## tdcD Propionate kinase in Escherichia coli

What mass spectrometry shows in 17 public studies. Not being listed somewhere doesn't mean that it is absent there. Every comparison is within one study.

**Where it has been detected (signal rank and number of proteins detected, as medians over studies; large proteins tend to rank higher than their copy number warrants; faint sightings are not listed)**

* cultured cells: no. 1100 of 2200 (13 studies, middle half 660 to 1200)
* cultured cells (Escherichia coli with Escherichia virus T7): no. 1600 of 2700 (1 study)

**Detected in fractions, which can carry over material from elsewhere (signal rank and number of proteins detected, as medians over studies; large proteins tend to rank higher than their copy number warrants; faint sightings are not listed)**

* cultured cells, membrane vesicles, gradient fraction 8: no. 510 of 2000 (1 study)
* cultured cells, membrane vesicles: no. 450 of 1500 (1 study)

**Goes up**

* TMN vs water control — biofilms of Escherichia coli strain Ec223 — 3x (n=4)
* nitroxoline-resistant mutant M10 vs wild type — Escherichia coli ATCC 25922 grown to early stationary phase in Mueller-Hinton broth — 1.7x (n=4)
* corramycin (0.125x MIC) vs DMSO — Escherichia coli ATCC 25922 cells grown in LB to early stationary phase — 1.7x (n=4)

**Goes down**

* dnaKJ and lon deletion vs wild type — Escherichia coli MG1655 cells grown in LB — 5.8x (n=2)
* ssrA deletion vs wild type, mid-log in LB — Escherichia coli BW25113 cultures — 2.3x (n=3)
* nitroxoline-resistant mutant M1 vs wild type — Escherichia coli ATCC 25922 grown to early stationary phase in Mueller-Hinton broth — 2.1x (n=4)
* tolC ybjP double deletion vs wild type, stationary phase — Escherichia coli BW25113 cells grown in Mueller Hinton broth, stationary phase — 110x (n=3)